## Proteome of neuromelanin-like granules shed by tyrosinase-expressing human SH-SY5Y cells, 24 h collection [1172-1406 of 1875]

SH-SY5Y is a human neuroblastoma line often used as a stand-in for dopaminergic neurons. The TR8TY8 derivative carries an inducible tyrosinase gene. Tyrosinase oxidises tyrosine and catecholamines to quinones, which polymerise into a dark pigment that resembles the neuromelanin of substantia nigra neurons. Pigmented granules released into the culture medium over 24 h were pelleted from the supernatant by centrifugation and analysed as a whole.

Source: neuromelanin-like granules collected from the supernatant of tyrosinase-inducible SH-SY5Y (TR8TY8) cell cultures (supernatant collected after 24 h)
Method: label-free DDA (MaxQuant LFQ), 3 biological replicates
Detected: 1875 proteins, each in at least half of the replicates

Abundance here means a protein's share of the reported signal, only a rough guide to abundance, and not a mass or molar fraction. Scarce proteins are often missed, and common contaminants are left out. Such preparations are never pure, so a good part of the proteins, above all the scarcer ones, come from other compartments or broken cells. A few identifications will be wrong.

gene	protein_id	amount (ppm)	detected_in	usual_location
NUP58	Q9BVL2	87	3/3	nucleus and nuclear pore complex
SRP68	Q9UHB9	87	3/3	cytoplasm and nucleus
WDR75	Q8IWA0	87	3/3	nucleus and nucleolus
TPP2	P29144	87	3/3	cytoplasm and nucleus
EMC8	O43402	87	3/3	endoplasmic reticulum
EHD1	Q9H4M9	87	3/3	recycling endosome membrane and early endosome membrane
HAT1	O14929	87	3/3	nucleus and mitochondrion
YARS1	P54577	87	3/3	cytoplasm and nucleus
SMARCC1	Q92922	86	3/3	nucleus and cytoplasm
LGALS3BP	Q08380	86	3/3	secreted and extracellular space
PRPF4	O43172	86	3/3	nucleus
BAG6	P46379	86	3/3	cytoplasm and cytosol
ATIC	P31939	86	3/3	cytoplasm and cytosol
CLNS1A	P54105	86	2/3	cytoplasm and cytosol
PDIA5	Q14554	86	3/3	endoplasmic reticulum
ATP2B1/ATP2B4/ATP2B3	P20020	86	3/3	cell membrane and basolateral cell membrane
GADD45GIP1	Q8TAE8	85	3/3	mitochondrion and nucleus
PAM16	Q9Y3D7	85	3/3	mitochondrion
NDUFB9	Q9Y6M9	85	3/3	mitochondrion
CDH2	P19022	85	3/3	cell membrane and sarcolemma
OS9	Q13438	85	3/3	endoplasmic reticulum
GNAI1	P63096	85	2/3	nucleus and cytoplasm
AP2A2	O94973	85	3/3	cell membrane and membrane
AQR	O60306	85	3/3	nucleus and nucleoplasm
MRPS34	P82930	84	3/3	mitochondrion
HNRNPH2	P55795	84	2/3	nucleus and nucleoplasm
BOP1	Q14137	84	3/3	nucleus and nucleolus
USP14	P54578	84	3/3	cytoplasm and cell membrane
SGPL1	O95470	84	3/3	endoplasmic reticulum
ARPC1A	Q92747	84	3/3	cytoplasm and cytoskeleton
DCXR	Q7Z4W1	84	3/3	membrane
KIF5B	P33176	84	3/3	cytoplasm and cytoskeleton
PGM1	P36871	84	3/3	cytoplasm
SRRT	Q9BXP5	84	3/3	nucleus and nucleoplasm
IPO9	Q96P70	83	3/3	cytoplasm and nucleus
EIF2B2	P49770	83	3/3	cytoplasm and cytosol
POMK	Q9H5K3	83	3/3	endoplasmic reticulum
SRRM1	Q8IYB3	83	3/3	nucleus
ATP6V0A2	Q9Y487	83	3/3	cell membrane and endosome membrane
NDUFAF3	Q9BU61	83	3/3	nucleus and mitochondrion
UFSP2	Q9NUQ7	83	3/3	endoplasmic reticulum and cytoplasm
MTA2	O94776	83	3/3	nucleus
PPIE	Q9UNP9	83	3/3	nucleus
PC	P11498	83	3/3	mitochondrion
NDUFAF4	Q9P032	83	3/3	mitochondrion and membrane
FXR1	P51114	82	3/3	cytoplasm and cytoplasmic ribonucleoprotein granule
SRP54	P61011	82	3/3	nucleus and cytoplasm
OXCT1	P55809	82	3/3	mitochondrion
DDX46	Q7L014	82	3/3	nucleus and cajal body
UBE2L3/UBE2L5	P68036	82	3/3	nucleus and cytoplasm
CHMP3	Q9Y3E7	82	3/3	cytoplasm and cytosol
YME1L1	Q96TA2	81	3/3	mitochondrion
CUX1	P39880	81	3/3	nucleus
POLR1C	O15160	81	3/3	nucleus and nucleolus
ABI2	Q9NYB9	81	3/3	cytoplasm and nucleus
HSPA4	P34932	81	3/3	cytoplasm
GPC6	Q9Y625	81	3/3	cell membrane and secreted
CAPN1	P07384	81	3/3	cytoplasm and cell membrane
BCL2L13	Q9BXK5	81	3/3	mitochondrion and nucleus
LSAMP	Q13449	80	3/3	cell membrane
PSMB2	P49721	80	3/3	cytoplasm and nucleus
NES	P48681	80	3/3	
AHNAK	Q09666	80	3/3	nucleus
BZW2	Q9Y6E2	80	3/3	cytoplasm
SEC13	P55735	79	2/3	cytoplasmic vesicle and copii-coated vesicle membrane
SNX3	O60493	79	3/3	early endosome and cytoplasmic vesicle
PCCB	P05166	79	3/3	mitochondrion
MICOS13	Q5XKP0	79	3/3	mitochondrion
TAGLN2	P37802	79	3/3	
DDX42	Q86XP3	79	3/3	cytoplasm and nucleus
ACIN1	Q9UKV3	79	3/3	nucleus and nucleoplasm
CHLSN	Q9BRJ6	79	2/3	secreted
PTCD3	Q96EY7	79	3/3	mitochondrion
UTP4	Q969X6	78	3/3	nucleus and nucleolus
SART3	Q15020	78	3/3	nucleus and nucleoplasm
PDCD11	Q14690	78	3/3	nucleus and nucleolus
AP1M1	Q9BXS5	78	3/3	Golgi and cytoplasmic vesicle
TXNL1	O43396	78	3/3	cytoplasm and nucleus
SF3B6	Q9Y3B4	78	2/3	nucleus
OAT	P04181	78	3/3	mitochondrion
SEC23B	Q15437	78	3/3	cytoplasmic vesicle and copii-coated vesicle membrane
RAD21	O60216	78	3/3	nucleus and chromosome
RBBP7	Q16576	78	3/3	nucleus
DDX19A/DDX19B	Q9NUU7	77	3/3	cytoplasm and nucleus
PDCD6IP	Q8WUM4	77	3/3	cytoplasm and cytosol
MBLAC2	Q68D91	77	3/3	endoplasmic reticulum and cell membrane
RTL1	A6NKG5	77	3/3	membrane
CHMP6	Q96FZ7	77	3/3	endomembrane system and endosome membrane
MRPL38	Q96DV4	77	3/3	mitochondrion
MYBBP1A	Q9BQG0	77	3/3	cytoplasm and nucleus
DNAJC19	Q96DA6	77	2/3	mitochondrion
NDUFC2/NDUFC2-KCTD14	O95298	77	3/3	mitochondrion
ALDH7A1	P49419	77	3/3	cytoplasm and cytosol
PRSS12	P56730	77	3/3	secreted
CLCC1	Q96S66	77	3/3	endoplasmic reticulum
PURA	Q00577	77	3/3	nucleus
ABCB7	O75027	76	3/3	mitochondrion
TPD52L2	O43399	76	3/3	
LDAH	Q9H6V9	76	3/3	lipid droplet and endoplasmic reticulum
MAT2B	Q9NZL9	76	3/3	
YIF1A	O95070	76	2/3	endoplasmic reticulum and Golgi
DRG1	Q9Y295	76	3/3	nucleus and cytoplasm
TIMMDC1	Q9NPL8	76	3/3	mitochondrion
PREP	P48147	76	3/3	cytoplasm
PFDN1	O60925	76	2/3	
TOR1B	O14657	76	3/3	endoplasmic reticulum and nucleus
SF3A2	Q15428	76	2/3	nucleus
DPYSL4	O14531	76	3/3	cytoplasm
HMGA1	P17096	75	3/3	nucleus and chromosome
SDHB	P21912	75	3/3	mitochondrion
PES1	O00541	75	3/3	nucleus and nucleolus
EXOSC9	Q06265	75	3/3	cytoplasm and nucleus
SMC4	Q9NTJ3	75	3/3	nucleus and cytoplasm
RAB32	Q13637	75	3/3	mitochondrion and cytoplasmic vesicle
PCOLCE	Q15113	75	3/3	secreted
DNAJC9	Q8WXX5	75	3/3	nucleus and cytoplasm
NUP98	P52948	75	3/3	nucleus and nuclear pore complex
WDR46	O15213	75	3/3	nucleus and nucleolus
ORMDL1/ORMDL3/ORMDL2	Q9P0S3	74	2/3	endoplasmic reticulum
AP3D1	O14617	74	3/3	cytoplasm and Golgi
STRN	O43815	74	3/3	cytoplasm and membrane
TMEM214	Q6NUQ4	74	3/3	endoplasmic reticulum
RBM10	P98175	74	3/3	nucleus
IQGAP1	P46940	73	3/3	cell membrane and nucleus
DPYSL3	Q14195	73	3/3	cytoplasm and cell projection
AARS1	P49588	73	3/3	cytoplasm and nucleus
RNMT	O43148	73	3/3	nucleus
MAPRE1	Q15691	73	2/3	cytoplasm and cytoskeleton
AATF	Q9NY61	73	3/3	nucleus and nucleolus
ABHD12	Q8N2K0	73	3/3	endoplasmic reticulum
VTA1	Q9NP79	73	3/3	cytoplasm and endosome membrane
TEX10	Q9NXF1	72	3/3	nucleus and nucleoplasm
GSTO1	P78417	72	3/3	cytoplasm and cytosol
MT-ND5	P03915	72	3/3	mitochondrion
LUC7L3	O95232	72	3/3	nucleus
CNP	P09543	72	2/3	membrane and melanosome
ESYT2	A0FGR8	71	3/3	cell membrane and endoplasmic reticulum
CHMP7	Q8WUX9	71	3/3	cytoplasm and nucleus
CSDE1	O75534	71	3/3	cytoplasm and stress granule
COL3A1	P02461	71	3/3	secreted and extracellular space
MFAP1	P55081	71	3/3	nucleus
RPRD1B	Q9NQG5	70	3/3	nucleus
NME4	O00746	70	3/3	mitochondrion
ELMOD2	Q8IZ81	70	2/3	
UBE2O	Q9C0C9	70	3/3	cytoplasm and nucleus
MSH6	P52701	70	3/3	nucleus and chromosome
NCS1	P62166	70	3/3	Golgi and postsynaptic density
NCKAP1	Q9Y2A7	70	3/3	cell membrane and cell projection
ORC2	Q13416	70	3/3	nucleus
NRM	Q8IXM6	70	2/3	nucleus
MDH1	P40925	69	2/3	cytoplasm and cytosol
U2SURP	O15042	69	3/3	nucleus
MRPS31	Q92665	69	3/3	mitochondrion
MTAP	Q13126	69	2/3	cytoplasm and nucleus
PACC1	Q9H813	69	3/3	cell membrane
IGSF8	Q969P0	69	3/3	cell membrane
PRPF6	O94906	69	3/3	nucleus and nucleoplasm
MTREX	P42285	69	3/3	nucleus and nucleoplasm
GMPS	P49915	69	3/3	cytoplasm and cytosol
PAK2	Q13177	69	3/3	cytoplasm and nucleus
SNX2	O60749	68	3/3	early endosome membrane and cell projection
MMGT1	Q8N4V1	68	2/3	endoplasmic reticulum and Golgi
HS2ST1	Q7LGA3	68	3/3	Golgi
EIF5B	O60841	68	3/3	cytoplasm
EIF2B5	Q13144	68	3/3	cytoplasm and cytosol
PTGES2	Q9H7Z7	68	3/3	Golgi and cytoplasm
FERMT2	Q96AC1	68	3/3	cytoplasm and cell cortex
DPY19L1	Q2PZI1	68	3/3	endoplasmic reticulum
TBL2	Q9Y4P3	68	3/3	
BAK1	Q16611	68	2/3	mitochondrion
TPT1	P13693	68	3/3	cytoplasm
DNM1L	O00429	68	3/3	cytoplasm and cytosol
JMJD6	Q6NYC1	68	3/3	nucleus and nucleoplasm
LRPAP1	P30533	68	3/3	rough endoplasmic reticulum lumen and endoplasmic reticulum
IGF2R	P11717	68	3/3	Golgi and endosome membrane
ASNS	P08243	68	3/3	
RBM15	Q96T37	68	3/3	nucleus and nucleoplasm
FAM20B	O75063	68	3/3	Golgi
FAM210A	Q96ND0	67	3/3	membrane and mitochondrion
ATL1	Q8WXF7	67	3/3	endoplasmic reticulum and Golgi
BRCC3	P46736	67	3/3	nucleus and cytoplasm
MRPS26	Q9BYN8	67	3/3	mitochondrion
P3H3	Q8IVL6	66	3/3	endoplasmic reticulum
NDUFS5	O43920	66	3/3	mitochondrion
DCTN1	Q14203	66	3/3	cytoplasm and cytoskeleton
SMARCD1	Q96GM5	66	3/3	nucleus
PRPSAP1	Q14558	66	3/3	
ELOC	Q15369	66	3/3	nucleus
NUP62	P37198	66	3/3	nucleus and nuclear pore complex
NDUFV1	P49821	65	3/3	mitochondrion
EMILIN1	Q9Y6C2	65	3/3	secreted and extracellular space
NDUFB7	P17568	65	3/3	mitochondrion
NOL11	Q9H8H0	65	3/3	nucleus and nucleolus
ERGIC2	Q96RQ1	65	3/3	endoplasmic reticulum and Golgi
ETF1	P62495	65	3/3	cytoplasm
DBNL	Q9UJU6	65	3/3	cytoplasm and cytoskeleton
PRPS2	P11908	65	3/3	
QARS1	P47897	64	3/3	cytoplasm and cytosol
NT5DC2	Q9H857	64	3/3	cytoplasm
PPP2R2A	P63151	64	3/3	
ALDH16A1	Q8IZ83	64	3/3	
RBMXL1	Q96E39	64	3/3	nucleus
ABCC1	P33527	63	3/3	cell membrane and basolateral cell membrane
RETREG2	Q8NC44	63	3/3	endoplasmic reticulum
COPG1	Q9Y678	63	3/3	cytoplasm and Golgi
FARSA	Q9Y285	63	3/3	cytoplasm
EXOC3	O60645	63	3/3	cytoplasm and perinuclear region
OPA1	O60313	63	3/3	mitochondrion
SNX1	Q13596	63	3/3	endosome membrane and Golgi
CTNND1	O60716	63	3/3	cell junction and adherens junction
SLC7A1	P30825	63	3/3	cell membrane
SLC39A14	Q15043	63	2/3	cell membrane and apical cell membrane
PPP1R7	Q15435	63	3/3	nucleus
TUBB4A	P04350	62	3/3	cytoplasm and cytoskeleton
VPS4B	O75351	62	3/3	late endosome membrane
GNPAT	O15228	62	3/3	peroxisome
NUP160	Q12769	62	3/3	nucleus and nuclear pore complex
GLYR1	Q49A26	62	3/3	nucleus and chromosome
HDGFL3	Q9Y3E1	62	3/3	nucleus
SLC35A4	L0R6Q1	62	3/3	mitochondrion
KPNA4	O00629	62	2/3	cytoplasm and nucleus
MTHFD2	P13995	62	3/3	mitochondrion
GFPT1	Q06210	62	3/3	
UTP6	Q9NYH9	62	3/3	nucleus and nucleolus
STX4	Q12846	61	3/3	cell membrane and cell projection
STX6	O43752	61	3/3	Golgi and recycling endosome membrane
VKORC1L1	Q8N0U8	61	3/3	endoplasmic reticulum
MRPS9	P82933	61	3/3	mitochondrion
CRNKL1	Q9BZJ0	61	3/3	nucleus
SDCBP	O00560	61	3/3	cell junction and focal adhesion
POGZ	Q7Z3K3	61	3/3	nucleus and chromosome
PRPF38A	Q8NAV1	61	3/3	nucleus
TM9SF1	O15321	61	3/3	lysosome and cytoplasmic vesicle
TERF2IP	Q9NYB0	61	2/3	nucleus and cytoplasm
P3H4	Q92791	61	3/3	endoplasmic reticulum